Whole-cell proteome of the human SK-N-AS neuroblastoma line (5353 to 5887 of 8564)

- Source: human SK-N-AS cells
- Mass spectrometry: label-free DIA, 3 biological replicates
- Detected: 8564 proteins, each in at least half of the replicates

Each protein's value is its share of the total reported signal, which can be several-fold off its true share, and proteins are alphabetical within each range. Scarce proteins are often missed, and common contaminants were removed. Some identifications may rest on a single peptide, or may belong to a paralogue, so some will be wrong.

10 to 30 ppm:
symbol,name
ABCC3,ATP-binding cassette sub-family C member 3
ABR,Active breakpoint cluster region-related protein
ADA,Adenosine deaminase
ADAMTS13,A disintegrin and metalloproteinase with thrombospondin motifs 13
AFTPH,Aftiphilin
AHDC1,Transcription factor Gibbin
AHNAK2,Protein AHNAK2
AHR,Aryl hydrocarbon receptor
ALDH1A1,Aldehyde dehydrogenase 1A1
ANKMY2,Ankyrin repeat and MYND domain-containing protein 2
ANKRD10,Ankyrin repeat domain-containing protein 10
ANTXR1,Anthrax toxin receptor 1
APBB1,Amyloid beta precursor protein binding family B member 1
ARHGDIB,Rho GDP-dissociation inhibitor 2
ARHGEF12,Rho guanine nucleotide exchange factor 12
ARHGEF4,Rho guanine nucleotide exchange factor 4
ARIH2,E3 ubiquitin-protein ligase ARIH2
ARL14EP,ARL14 effector protein
ARNT,Aryl hydrocarbon receptor nuclear translocator
ARSB,Arylsulfatase B
ATF1,Cyclic AMP-dependent transcription factor ATF-1
ATF7,Cyclic AMP-dependent transcription factor ATF-7
ATG13,Autophagy-related protein 13
ATN1,Atrophin-1
AVEN,Cell death regulator Aven
AZI2,5-azacytidine-induced protein 2
B3GLCT,"Beta-1,3-glucosyltransferase"
B4GALT1,"Beta-1,4-galactosyltransferase 1"
BACC1,BPTF-associated chromatin complex component 1
BCAM,Basal cell adhesion molecule
BCAR3,Breast cancer anti-estrogen resistance protein 3
BECN1,Beclin-1
BLOC1S1,Biogenesis of lysosome-related organelles complex 1 subunit 1
BLOC1S4,Biogenesis of lysosome-related organelles complex 1 subunit 4
BORCS7,BLOC-1-related complex subunit 7
BSCL2,Seipin
BTBD2,BTB/POZ domain-containing protein 2
C19orf12,Protein C19orf12
C19orf25,UPF0449 protein C19orf25
C19orf47,Uncharacterized protein C19orf47
C3orf38,Uncharacterized protein C3orf38
C7orf25,UPF0415 protein C7orf25
CAAP1,Caspase activity and apoptosis inhibitor 1
CALCOCO2,Calcium-binding and coiled-coil domain-containing protein 2
CARD11,Caspase recruitment domain-containing protein 11
CASC3,Protein CASC3
CASP9,Caspase-9
CASTOR2,Cytosolic arginine sensor for mTORC1 subunit 2
CBR4,3-oxoacyl-[acyl-carrier-protein] reductase
CCDC117,Coiled-coil domain-containing protein 117
CCDC86,Coiled-coil domain-containing protein 86
CCDC91,Coiled-coil domain-containing protein 91
CCM2,Cerebral cavernous malformations 2 protein
CCNB2,G2/mitotic-specific cyclin-B2
CCNY,Cyclin-Y
CD109,CD109 antigen
CD46,Membrane cofactor protein
CDC42BPB,Serine/threonine-protein kinase MRCK beta
CDC42EP2,Cdc42 effector protein 2
CDIPT,CDP-diacylglycerol--inositol 3-phosphatidyltransferase
CDYL,Chromodomain Y-like protein
CECR2,Chromatin remodeling regulator CECR2
CENPB,Major centromere autoantigen B
CEP85,Centrosomal protein of 85 kDa
CERS6,Ceramide synthase 6
CHAC2,Glutathione-specific gamma-glutamylcyclotransferase 2
CHCHD4,Mitochondrial intermembrane space import and assembly protein 40
CHD3,Chromodomain-helicase-DNA-binding protein 3
CHEK1,Serine/threonine-protein kinase Chk1
CHN1,N-chimaerin
CHTF18,Chromosome transmission fidelity protein 18 homolog
CIAO2A,Cytosolic iron-sulfur assembly component 2A
CIAO3,Cytosolic iron-sulfur assembly component 3
CIBAR1,CBY1-interacting BAR domain-containing protein 1
CIZ1,Cip1-interacting zinc finger protein
CKMT1A,"Creatine kinase U-type, mitochondrial"
CNK3/IPCEF1/CNKSR3,CNK3/IPCEF1 fusion protein
CNTN1,Contactin-1
COA4,"Cytochrome c oxidase assembly factor 4 homolog, mitochondrial"
COG6,Conserved oligomeric Golgi complex subunit 6
COL18A1,Collagen alpha-1(XVIII) chain
COL19A1,Collagen alpha-1(XIX) chain
COLEC11,Collectin-11
COMMD6,COMM domain-containing protein 6
CORO1A,Coronin-1A
COX11,"Cytochrome c oxidase assembly protein COX11, mitochondrial"
CPEB2,Cytoplasmic polyadenylation element-binding protein 2
CPNE8,Copine-8
CPVL,Probable serine carboxypeptidase CPVL
CTH,Cystathionine gamma-lyase
CTIF,CBP80/20-dependent translation initiation factor
CUEDC2,CUE domain-containing protein 2
CYB5R4,Cytochrome b5 reductase 4
CYBRD1,Plasma membrane ascorbate-dependent reductase CYBRD1
CYSTM1,Cysteine-rich and transmembrane domain-containing protein 1
DCTN5,Dynactin subunit 5
DDA1,DET1- and DDB1-associated protein 1
DDR2,Discoidin domain-containing receptor 2
DENND4B,DENN domain-containing protein 4B
DGKZ,Diacylglycerol kinase zeta
DNAJB2,DnaJ homolog subfamily B member 2
DNAJC1,DnaJ homolog subfamily C member 1
DNAJC6,Auxilin
DPH6,Diphthine--ammonia ligase
DSN1,Kinetochore-associated protein DSN1 homolog
DSP,Desmoplakin
DTNBP1,Dysbindin
EBF3,Transcription factor COE3
EDRF1,Erythroid differentiation-related factor 1
EEF1AKMT1,EEF1A lysine methyltransferase 1
EEF1AKMT4,EEF1A lysine methyltransferase 4
ELMO3,Engulfment and cell motility protein 3
ELP4,Elongator complex protein 4
ENO3,Beta-enolase
ENOSF1,Mitochondrial enolase superfamily member 1
EPS8,Epidermal growth factor receptor kinase substrate 8
ESCO1,N-acetyltransferase ESCO1
EVPL,Envoplakin
EXOC6B,Exocyst complex component 6B
EXPH5,Exophilin-5
FAM32A,Protein FAM32A
FBXL19,F-box/LRR-repeat protein 19
FDX2,"Ferredoxin-2, mitochondrial"
FHIP2A,FHF complex subunit HOOK interacting protein 2A
FHIP2B,FHF complex subunit HOOK-interacting protein 2B
FIRRM,FIGNL1-interacting regulator of recombination and mitosis
FMC1,Protein FMC1 homolog
FOCAD,Focadhesin
FPGT,Fucose-1-phosphate guanylyltransferase
FUT11,GDP-fucose protein O-fucosyltransferase 4
GALM,Galactose mutarotase
GALT,Galactose-1-phosphate uridylyltransferase
GAP43,Neuromodulin
GAS1,Growth arrest-specific protein 1
GATA6,Transcription factor GATA-6
GBP6,Guanylate-binding protein 6
GCAT,"2-amino-3-ketobutyrate coenzyme A ligase, mitochondrial"
GEMIN8,Gem-associated protein 8
GHDC,GH3 domain-containing protein
GINS1,DNA replication complex GINS protein PSF1
GNA14,Guanine nucleotide-binding protein subunit alpha-14
GNAQ,Guanine nucleotide-binding protein G(q) subunit alpha
GNL3L,Guanine nucleotide-binding protein-like 3-like protein
GNPTG,N-acetylglucosamine-1-phosphotransferase subunit gamma
GOLGA4,Golgin subfamily A member 4
GOPC,Golgi-associated PDZ and coiled-coil motif-containing protein
GPAT4,Glycerol-3-phosphate acyltransferase 4
GPC3,Glypican-3
GPD1L,Glycerol-3-phosphate dehydrogenase 1-like protein
GPRASP2,G-protein coupled receptor-associated sorting protein 2
GPRC5A,Retinoic acid-induced protein 3
GTF2H5,General transcription factor IIH subunit 5
GTSE1,G2 and S phase-expressed protein 1
HERC1,Probable E3 ubiquitin-protein ligase HERC1
HINT3,Adenosine 5'-monophosphoramidase HINT3
HIRA,Protein HIRA
HMCES,Abasic site processing protein HMCES
HMMR,Hyaluronan mediated motility receptor
HOMER1,Homer protein homolog 1
HSD17B8,(3R)-3-hydroxyacyl-CoA dehydrogenase
HSDL1,Inactive hydroxysteroid dehydrogenase-like protein 1
ICAM1,Intercellular adhesion molecule 1
IFI44,Interferon-induced protein 44
IGF1R,Insulin-like growth factor 1 receptor
IKBKB,Inhibitor of nuclear factor kappa-B kinase subunit beta
INA,Alpha-internexin
ING3,Inhibitor of growth protein 3
INO80E,INO80 complex subunit E
ITGB4,Integrin beta-4
JAK1,Tyrosine-protein kinase JAK1
KANSL1,KAT8 regulatory NSL complex subunit 1
KATNA1,Katanin p60 ATPase-containing subunit A1
KATNAL1,Katanin p60 ATPase-containing subunit A-like 1
KCTD2,BTB/POZ domain-containing protein KCTD2
KCTD9,BTB/POZ domain-containing protein KCTD9
KDELR1,ER lumen protein-retaining receptor 1
KDM3A,Lysine-specific demethylase 3A
KDM5C,Lysine-specific demethylase 5C
KIF15,Kinesin-like protein KIF15
KIF18B,Kinesin-like protein KIF18B
KNSTRN,Small kinetochore-associated protein
LARP1B,La-related protein 1B
LGMN,Legumain
LMBRD2,G-protein coupled receptor-associated protein LMBRD2
LRRFIP2,Leucine-rich repeat flightless-interacting protein 2
MAD2L1BP,MAD2L1-binding protein
MAEA,E3 ubiquitin-protein transferase MAEA
MAGEA11,Melanoma-associated antigen 11
MAML1,Mastermind-like protein 1
MAOA,Amine oxidase [flavin-containing] A
MAP2K7,Dual specificity mitogen-activated protein kinase kinase 7
MAP3K20,Mitogen-activated protein kinase kinase kinase 20
MAP3K7,Mitogen-activated protein kinase kinase kinase 7
MAPK9,Mitogen-activated protein kinase 9
MARS2,"Methionine--tRNA ligase, mitochondrial"
MAST4,Microtubule-associated serine/threonine-protein kinase 4
MAU2,MAU2 chromatid cohesion factor homolog
MBLAC2,Acyl-coenzyme A thioesterase MBLAC2
MDK,Midkine
MEAF6,Chromatin modification-related protein MEAF6
MED16,Mediator of RNA polymerase II transcription subunit 16
MED8,Mediator of RNA polymerase II transcription subunit 8
MET,Hepatocyte growth factor receptor
METTL17,"Ribosome assembly protein METTL17, mitochondrial"
METTL18,Histidine protein methyltransferase 1 homolog
MEX3A,RNA-binding protein MEX3A
MICALL1,MICAL-like protein 1
MIS18A,Protein Mis18-alpha
MITD1,MIT domain-containing protein 1
MMAA,"Methylmalonic aciduria type A protein, mitochondrial"
MND1,Meiotic nuclear division protein 1 homolog
MORC3,MORC family CW-type zinc finger protein 3
MPC2,Mitochondrial pyruvate carrier 2
MPDZ,Multiple PDZ domain protein
MPP7,MAGUK p55 subfamily member 7
MRM2,"rRNA methyltransferase 2, mitochondrial"
MRPL33,Large ribosomal subunit protein bL33m
MRPL35,Large ribosomal subunit protein bL35m
MRPL51,Large ribosomal subunit protein mL51
MT-ND4,NADH-ubiquinone oxidoreductase chain 4
MT-ND5,NADH-ubiquinone oxidoreductase chain 5
MTMR2,"Phosphatidylinositol-3,5-bisphosphate 3-phosphatase MTMR2"
MTNAP1,Mitochondrial nucleoid-associated protein 1
MUTYH,Adenine DNA glycosylase
MVD,Diphosphomevalonate decarboxylase
MYD88,Myeloid differentiation primary response protein MyD88
MYO18A,Unconventional myosin-XVIIIa
MZB1,Marginal zone B- and B1-cell-specific protein
MZT1,Mitotic-spindle organizing protein 1
NAA30,N-alpha-acetyltransferase 30
NAA80,N-alpha-acetyltransferase 80
NAGLU,Alpha-N-acetylglucosaminidase
NAT1,Arylamine N-acetyltransferase 1
NCAPH2,Condensin-2 complex subunit H2
NCBP2AS2,Protein NCBP2AS2
NCOA6,Nuclear receptor coactivator 6
NDN,Necdin
NDUFA3,NADH dehydrogenase [ubiquinone] 1 alpha subcomplex subunit 3
NDUFC1,"NADH dehydrogenase [ubiquinone] 1 subunit C1, mitochondrial"
NEK6,Serine/threonine-protein kinase Nek6
NEO1,Neogenin
NFX1,Transcriptional repressor NF-X1
NGRN,Neugrin
NKAP,NF-kappa-B-activating protein
NME6,Nucleoside diphosphate kinase 6
NMNAT1,Nicotinamide/nicotinic acid mononucleotide adenylyltransferase 1
NMT2,Glycylpeptide N-tetradecanoyltransferase 2
NOTCH2,Neurogenic locus notch homolog protein 2
NRBF2,Nuclear receptor-binding factor 2
NRP2,Neuropilin-2
NT5DC3,5'-nucleotidase domain-containing protein 3
NTAN1,Protein N-terminal asparagine amidohydrolase
NTHL1,Endonuclease III-like protein 1
NUBPL,Iron-sulfur cluster transfer protein NUBPL
NUFIP1,FMR1-interacting protein NUFIP1
NUSAP1,Nucleolar and spindle-associated protein 1
OBSL1,Obscurin-like protein 1
OCC1,Overexpressed in colon carcinoma 1 protein
ORMDL1,ORM1-like protein 1
OXLD1,Oxidoreductase-like domain-containing protein 1
PAAT,ATPase PAAT
PCBP3,Poly(rC)-binding protein 3
PCDH18,Protocadherin-18
PCDHGA11,Protocadherin gamma-A11
PCIF1,mRNA (2'-O-methyladenosine-N(6)-)-methyltransferase
PDCD2,Programmed cell death protein 2
PDE3B,"cGMP-inhibited 3',5'-cyclic phosphodiesterase 3B"
PHC1,Polyhomeotic-like protein 1
PHLDB2,Pleckstrin homology-like domain family B member 2
PIK3CA,"Phosphatidylinositol 4,5-bisphosphate 3-kinase catalytic subunit alpha isoform"
PIK3R2,Phosphatidylinositol 3-kinase regulatory subunit beta
PIP5K1A,Phosphatidylinositol 4-phosphate 5-kinase type-1 alpha
PKP4,Plakophilin-4
PLEKHJ1,Pleckstrin homology domain-containing family J member 1
PLIN2,Perilipin-2
PLOD2,"Procollagen-lysine,2-oxoglutarate 5-dioxygenase 2"
PLXNA1,Plexin-A1
PMF1,Polyamine-modulated factor 1
POGLUT3,Protein O-glucosyltransferase 3
POLD3,DNA polymerase delta subunit 3
POLR3D,DNA-directed RNA polymerase III subunit RPC4
POM121,Nuclear envelope pore membrane protein POM 121
POMGNT2,"Protein O-linked-mannose beta-1,4-N-acetylglucosaminyltransferase 2"
PPP2R5A,Serine/threonine-protein phosphatase 2A 56 kDa regulatory subunit alpha isoform
PPTC7,Protein phosphatase PTC7 homolog
PREX2,"Phosphatidylinositol 3,4,5-trisphosphate-dependent Rac exchanger 2 protein"
PRMT9,Protein arginine N-methyltransferase 9
PTBP2,Polypyrimidine tract-binding protein 2
PTPN9,Tyrosine-protein phosphatase non-receptor type 9
PUS10,tRNA pseudouridine synthase Pus10
PUS7L,Pseudouridylate synthase PUS7L
PVR,Poliovirus receptor
QPRT,Nicotinate-nucleotide pyrophosphorylase [carboxylating]
QSOX1,Sulfhydryl oxidase 1
R3HDM1,R3H domain-containing protein 1
R3HDM4,R3H domain-containing protein 4
RAB33B,Ras-related protein Rab-33B
RAB3C,Ras-related protein Rab-3C
RABL2A/RABL2B,Rab-like protein 2A
RAP1A,Ras-related protein Rap-1A
RBIS,Ribosomal biogenesis factor
RBM4B,RNA-binding protein 4B
RBPMS,RNA-binding protein with multiple splicing
RC3H2,Roquin-2
RCE1,CAAX prenyl protease 2
RELB,Transcription factor RelB
REPIN1,DNA-binding protein REPIN1
RGS5,Regulator of G-protein signaling 5
RIGI,Antiviral innate immune response receptor RIG-I
RNF14,E3 ubiquitin-protein ligase RNF14
RRAS,Ras-related protein R-Ras
RRN3,RNA polymerase I-specific transcription initiation factor RRN3
RSRC1,Serine/Arginine-related protein 53
RSRC2,Arginine/serine-rich coiled-coil protein 2
RTL5,Retrotransposon Gag-like protein 5
RYBP,RING1 and YY1-binding protein
SCARF2,Scavenger receptor class F member 2
SCLT1,Sodium channel and clathrin linker 1
SCML2,Sex comb on midleg-like protein 2
SDC1,Syndecan-1
SDR39U1,Epimerase family protein SDR39U1
SELENOI,Ethanolaminephosphotransferase 1
SEMA4B,Semaphorin-4B
SETD1A,Histone-lysine N-methyltransferase SETD1A
SETD2,Histone-lysine N-methyltransferase SETD2
SH2D4A,SH2 domain-containing protein 4A
SH2D7,SH2 domain-containing protein 7
SHMT1,"Serine hydroxymethyltransferase, cytosolic"
SIN3B,Paired amphipathic helix protein Sin3b
SIRT3,"NAD-dependent protein deacetylase sirtuin-3, mitochondrial"
SLAMF6,SLAM family member 6
SLC12A9,Solute carrier family 12 member 9
SLC25A19,Mitochondrial thiamine pyrophosphate carrier
SLC31A1,High affinity copper uptake protein 1
SLC35B4,Nucleotide sugar transporter SLC35B4
SLC38A10,Solute carrier family 38 member 10
SLC38A9,Neutral amino acid transporter 9
SLC67A1,Solute carrier family 67 member A1
SMARCAL1,SWI/SNF-related matrix-associated actin-dependent regulator of chromatin subfamily A-like protein 1
SMC1B,Structural maintenance of chromosomes protein 1B
SMC5,Structural maintenance of chromosomes protein 5
SMCR8,Guanine nucleotide exchange protein SMCR8
SMG5,Nonsense-mediated mRNA decay factor SMG5
SMIM7,Small integral membrane protein 7
SMUG1,Single-strand selective monofunctional uracil DNA glycosylase
SNCG,Gamma-synuclein
SNRNP48,U11/U12 small nuclear ribonucleoprotein 48 kDa protein
SNX13,Sorting nexin-13
SP3,Transcription factor Sp3
SPRYD7,SPRY domain-containing protein 7
SRBD1,S1 RNA-binding domain-containing protein 1
SS18L2,SS18-like protein 2
SSH2,Protein phosphatase Slingshot homolog 2
SSX2IP,Afadin- and alpha-actinin-binding protein
ST3GAL1,"CMP-N-acetylneuraminate-beta-galactosamide-alpha-2,3-sialyltransferase 1"
ST3GAL4,"CMP-N-acetylneuraminate-beta-galactosamide-alpha-2,3-sialyltransferase 4"
STARD7,"StAR-related lipid transfer protein 7, mitochondrial"
STK25,Serine/threonine-protein kinase 25
STK38,Serine/threonine-protein kinase 38
SUDS3,Sin3 histone deacetylase corepressor complex component SDS3
TAF1,Transcription initiation factor TFIID subunit 1
TAF10,Transcription initiation factor TFIID subunit 10
TAGLN,Transgelin
TANK,TRAF family member-associated NF-kappa-B activator
TBC1D16,TBC1 domain family member 16
TBP,TATA-box-binding protein
TCEAL5/TCEAL6/TCEAL3,Transcription elongation factor A protein-like 5
TDP2,Tyrosyl-DNA phosphodiesterase 2
TDRD7,Tudor domain-containing protein 7
TENT4B,Terminal nucleotidyltransferase 4B
TGFBR1,TGF-beta receptor type-1
THADA,tRNA (32-2'-O)-methyltransferase regulator THADA
THBS3,Thrombospondin-3
THNSL1,Threonine synthase-like 1
TIMP2,Metalloproteinase inhibitor 2
TJAP1,Tight junction-associated protein 1
TM7SF2,Delta(14)-sterol reductase TM7SF2
TMEM160,Transmembrane protein 160
TMEM177,Transmembrane protein 177
TMEM59,Transmembrane protein 59
TMEM63A,Mechanosensitive cation channel TMEM63A
TNIP1,TNFAIP3-interacting protein 1
TNRC6A,Trinucleotide repeat-containing gene 6A protein
TOP3B,DNA topoisomerase 3-beta-1
TPGS1,Tubulin polyglutamylase complex subunit 1
TRAM2,Translocating chain-associated membrane protein 2
TRAPPC10,Trafficking protein particle complex subunit 10
TRBC2/TRB,T cell receptor beta constant 2
TRIAP1,TP53-regulated inhibitor of apoptosis 1
TRIM24,Transcription intermediary factor 1-alpha
TRIM44,Tripartite motif-containing protein 44
TRIOBP,TRIO and F-actin-binding protein
TRMT11,tRNA (guanine(10)-N(2))-methyltransferase TRMT11
TTC13,Tetratricopeptide repeat protein 13
TTC5,Tetratricopeptide repeat protein 5
TTK,Dual specificity protein kinase TTK
TYW3,tRNA wybutosine-synthesizing protein 3 homolog
TYW5,tRNA wybutosine-synthesizing protein 5
UBE2E1,Ubiquitin-conjugating enzyme E2 E1
UBN1,Ubinuclein-1
UBTD2,Ubiquitin domain-containing protein 2
UBXN8,UBX domain-containing protein 8
UIMC1,BRCA1-A complex subunit RAP80
UNC119,Protein unc-119 homolog A
UNC13B,Protein unc-13 homolog B
UNC5C,Netrin receptor UNC5C
UQCC3,Ubiquinol-cytochrome-c reductase complex assembly factor 3
USP28,Ubiquitin carboxyl-terminal hydrolase 28
UXS1,UDP-glucuronic acid decarboxylase 1
VMA22,Vacuolar ATPase assembly protein VMA22
VPS26C,Vacuolar protein sorting-associated protein 26C
WARS2,"Tryptophan--tRNA ligase, mitochondrial"
WDR13,WD repeat-containing protein 13
WDR7,WD repeat-containing protein 7
WDR89,WD repeat-containing protein 89
WDR91,WD repeat-containing protein 91
WLS,Protein wntless homolog
WNK2,Serine/threonine-protein kinase WNK2
WRN,Bifunctional 3'-5' exonuclease/ATP-dependent helicase WRN
XPO6,Exportin-6
ZBTB10,Zinc finger and BTB domain-containing protein 10
ZBTB11,Zinc finger and BTB domain-containing protein 11
ZBTB9,Zinc finger and BTB domain-containing protein 9
ZCCHC10,Zinc finger CCHC domain-containing protein 10
ZFAND5,AN1-type zinc finger protein 5
ZFP36L2,mRNA decay activator protein ZFP36L2
ZFYVE21,Zinc finger FYVE domain-containing protein 21
ZMYND11,Zinc finger MYND domain-containing protein 11
ZNF24,Zinc finger protein 24
ZNF281,Zinc finger protein 281
ZNF384,Zinc finger protein 384
ZNF507,Zinc finger protein 507
ZNF512B,Zinc finger protein 512B
ZNF592,Zinc finger protein 592
ZNF629,Zinc finger protein 629
ZNF644,Zinc finger protein 644
ZNF668,Zinc finger protein 668
ZNF672,Zinc finger protein 672
ZNG1B,Zinc-regulated GTPase metalloprotein activator 1B
ZNRF2,E3 ubiquitin-protein ligase ZNRF2
ZSWIM6,Zinc finger SWIM domain-containing protein 6

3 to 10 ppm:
gene,protein_name
ARMC7,Armadillo repeat-containing protein 7
B4GAT1,"Beta-1,4-glucuronyltransferase 1"
BEND3,BEN domain-containing protein 3
CAPS,Calcyphosin
CBX2,Chromobox protein homolog 2
CCDC88A,Girdin
CCDC90B,"Coiled-coil domain-containing protein 90B, mitochondrial"
CENPE,Centromere-associated protein E
CHD7,Chromodomain-helicase-DNA-binding protein 7
COL4A1,Collagen alpha-1(IV) chain
CRCP,DNA-directed RNA polymerase III subunit RPC9
CSTF2T,Cleavage stimulation factor subunit 2 tau variant
CYB5R2,NADH-cytochrome b5 reductase 2
DCP2,m7GpppN-mRNA hydrolase
DDX59,Probable ATP-dependent RNA helicase DDX59
DERL2,Derlin-2
DESI2,Deubiquitinase DESI2
DHX32,Putative pre-mRNA-splicing factor ATP-dependent RNA helicase DHX32
DNAJB14,DnaJ homolog subfamily B member 14
DUS2,tRNA-dihydrouridine(20) synthase [NAD(P)+]-like
ECT2,Protein ECT2
EFR3A,Protein EFR3 homolog A
EXT1,Exostosin-1
FAM114A1,Protein NOXP20
FAM120B,Constitutive coactivator of peroxisome proliferator-activated receptor gamma
FRRS1,Ferric-chelate reductase 1
GFER,FAD-linked sulfhydryl oxidase ALR
GFOD2/GFOD1,Glucose-fructose oxidoreductase domain-containing protein 2
GPC6,Glypican-6
GYG1,Glycogenin-1
HAUS2,HAUS augmin-like complex subunit 2
HMGCR,3-hydroxy-3-methylglutaryl-coenzyme A reductase
ILRUN,Protein ILRUN
INPPL1,"Phosphatidylinositol 3,4,5-trisphosphate 5-phosphatase 2"
JADE3,Protein Jade-3
KBTBD2,Kelch repeat and BTB domain-containing protein 2
MAP4K5,Mitogen-activated protein kinase kinase kinase kinase 5
MARF1,Meiosis regulator and mRNA stability factor 1
MARK1,Serine/threonine-protein kinase MARK1
MCM10,Protein MCM10 homolog
MCUB,"Calcium uniporter regulatory subunit MCUb, mitochondrial"
MED22,Mediator of RNA polymerase II transcription subunit 22
METTL5,rRNA N(6)-adenosine-methyltransferase METTL5
MGAT5,"Alpha-1,6-mannosylglycoprotein 6-beta-N-acetylglucosaminyltransferase A"
MIA2,Melanoma inhibitory activity protein 2
MIF4GD,MIF4G domain-containing protein
MTA3,Metastasis-associated protein MTA3
MTMR12,Myotubularin-related protein 12
MUS81,Structure-specific endonuclease subunit MUS81
NAA38,"N-alpha-acetyltransferase 38, NatC auxiliary subunit"
NAB1,NGFI-A-binding protein 1
NR2F6,Nuclear receptor subfamily 2 group F member 6
NSMAF,Protein FAN
PAAF1,Proteasomal ATPase-associated factor 1
PANX1,Pannexin-1
PCF11,Pre-mRNA cleavage complex 2 protein Pcf11
PIGU,GPI-anchor transamidase component PIGU
PIK3CG,"Phosphatidylinositol 4,5-bisphosphate 3-kinase catalytic subunit gamma isoform"
PNMA2,Paraneoplastic antigen Ma2
PRKACA,cAMP-dependent protein kinase catalytic subunit alpha
PRKG1,cGMP-dependent protein kinase 1
PRUNE2,Protein prune homolog 2
PTPN14,Tyrosine-protein phosphatase non-receptor type 14
PYURF,"Protein preY, mitochondrial"
RAB12,Ras-related protein Rab-12
RAB29,Ras-related protein Rab-7L1
RBL1,Retinoblastoma-like protein 1
RBMX2,"RNA-binding motif protein, X-linked 2"
RBPJ,Recombining binding protein suppressor of hairless
RINT1,RAD50-interacting protein 1
SESN2,Sestrin-2
SGF29,SAGA-associated factor 29
SHB,SH2 domain-containing adapter protein B
SIK3,Serine/threonine-protein kinase SIK3
SLC25A31,ADP/ATP translocase 4
SLC38A7,Sodium-coupled neutral amino acid transporter 7
SLC7A6OS,Probable RNA polymerase II nuclear localization protein SLC7A6OS
STIM2,Stromal interaction molecule 2
SYN1,Synapsin-1
TAPBPL,Tapasin-related protein
TBC1D22A,TBC1 domain family member 22A
TERF1,Telomeric repeat-binding factor 1
TLR3,Toll-like receptor 3
TMEM223,Transmembrane protein 223
TOM1L2,TOM1-like protein 2
TRAPPC2L,Trafficking protein particle complex subunit 2-like protein
TRAPPC9,Trafficking protein particle complex subunit 9
TRPC4AP,Short transient receptor potential channel 4-associated protein
TUSC3,Dolichyl-diphosphooligosaccharide--protein glycosyltransferase subunit TUSC3
TYSND1,Peroxisomal leader peptide-processing protease
UBIAD1,UbiA prenyltransferase domain-containing protein 1
UBP1,Upstream-binding protein 1
ZFC3H1,Zinc finger C3H1 domain-containing protein
ZNF451,E3 SUMO-protein ligase ZNF451